**Mus musculus Glipr1, Glioma pathogenesis-related protein 1 [Q9CWG1]**

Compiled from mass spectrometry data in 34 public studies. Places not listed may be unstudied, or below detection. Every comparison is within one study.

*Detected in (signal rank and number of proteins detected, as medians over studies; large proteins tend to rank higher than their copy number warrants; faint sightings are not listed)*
• immortalized bone marrow-derived macrophages: rank 2400 of 5100 (1 study)
• bone marrow inflammatory monocytes: rank 2800 of 6700 (1 study)
• J774A.1 cells: rank 2600 of 5900 (1 study)
• Hoxb8-derived neutrophils: rank 2300 of 3900 (1 study)
• MutuDC cells: rank 3300 of 6400 (1 study)
• embryonic fibroblasts: rank 4000 of 8900 (2 studies, 3900 to 4100)
• γδT17 cells: rank 3400 of 6100 (1 study)
• RAW264.7 cells: rank 3600 of 6200 (1 study)
• bone marrow-derived macrophages: rank 3600 of 6300 (5 studies, 2800 to 5500)
• AML cells: rank 3800 of 5600 (1 study)
• Th2 cells: rank 4200 of 7100 (1 study)
• hematopoietic progenitor cells: rank 4200 of 6600 (1 study)
• T cells: rank 4500 of 7400 (1 study)
• IMG microglial cells: rank 4600 of 7700 (2 studies, 4300 to 5000)
• mast cells: rank 4300 of 6600 (1 study)
• pancreatic cancer cells: rank 4700 of 7100 (1 study)
• cultured microglia: rank 4800 of 7000 (1 study)
• blood progenitor cells: rank 5400 of 8300 (1 study)
• hepatoma cells: rank 5600 of 8600 (1 study)

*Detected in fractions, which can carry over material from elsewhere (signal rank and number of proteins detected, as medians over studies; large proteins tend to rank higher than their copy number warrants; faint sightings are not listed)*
• M1 myeloid leukemia cells, cell surface: rank 160 of 990 (1 study)
• T-cell blasts, exosomes: rank 910 of 3100 (1 study)
• bone marrow, membranes: rank 2100 of 8500 (1 study)

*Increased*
• splenic CD23+ B cells from mice, purified and stimulated in vitro; TLR9 ligand added vs none, in wild-type B cells stimulated with anti-IgM and anti-CD40: 3× (n=4)
• splenic CD23+ B cells from mice, purified and stimulated in vitro; TLR9 ligand added vs none, in Rock1 knockout B cells stimulated with anti-IgM and anti-CD40: 2.2× (n=4)
• primary CD4+ T cells from mice transduced with an empty vector; CD3/CD28 activation for 48 h vs non-stimulated, empty vector: 1.8× (n=4)
• neutrophils differentiated from mouse Hoxb8 cells for 4 days vs mouse Hoxb8 cell-derived progenitors, before differentiation; day 4 neutrophils vs day 0 progenitors, control cells: 3.1× (n=3)
• cultured primary mouse mast cells; IgE and IL-33 vs untreated: 1.6× (n=4)
• cultured primary mouse mast cells; IL-4 and IL-33 vs untreated: 2.1× (n=4)
• cultured primary mouse mast cells; IgE, IL-4 and IL-33 vs untreated: 2.5× (n=4)
• MutuDC dendritic cell line from mouse; bafilomycin A1 vs mock: 1.5× (n=3)
• spleen of C57BL/6J mice; 4 weeks vs 1 week of age: 1.9× (n=10)

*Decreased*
• B cells purified from lymph nodes of adult C57BL/6 mice; anti-CD40 (40 h) vs naive: quantified only in naive (n=3)
• B cells purified from lymph nodes of adult C57BL/6 mice; anti-IgM (40 h) vs naive: quantified only in naive (n=3)
• B cells purified from lymph nodes of adult C57BL/6 mice; anti-IgM + anti-CD40 (40 h) vs naive: quantified only in naive (n=3)
• B cells purified from lymph nodes of adult C57BL/6 mice; anti-IgM + IL-4 (40 h) vs naive: 3.1× (n=3)
• immortalized adult-derived mouse microglial (IMG) cells; LPS (24 h) vs untreated, in wild type cells: 1.5× (n=3)
• immortalized mouse macrophages (wild type); LPS (24 h) vs untreated: 8.4× (n=3)
• immortalized mouse macrophages with CRISPR MARCKS knockout; LPS (24 h) vs untreated, in MARCKS knockout cells: 11× (n=3)
• Lin-negative leukemia stem cells sorted from spleens of leukemic mice; Slc6a6 (TauT) knockout vs wild type: 1.8× (n=5)
• macrophages differentiated in culture from mouse Hoxb8 progenitors with M-CSF; poly(I:C) (10 µg/ml, 24 h) vs untrained: 1.6× (n=4)

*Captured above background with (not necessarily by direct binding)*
• streptavidin pull-downs from mouse MuTuDC dendritic cells expressing TurboID-IRAP; biotin added vs no biotin, after yeast cell uptake: quantified only in with biotin (n=4)

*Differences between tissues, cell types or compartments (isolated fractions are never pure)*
• Mus musculus T-cell blasts; TIS vs parental cell lysate: 14× higher (n=3)
• Mus musculus T-cell blasts; exosomes vs parental cell lysate: 24× higher (n=3)
• Mus musculus T-cell blasts; TIS vs parental cell lysate: 28× higher (n=3)
• Mus musculus T-cell blasts; exosomes vs parental cell lysate: 26× higher (n=3)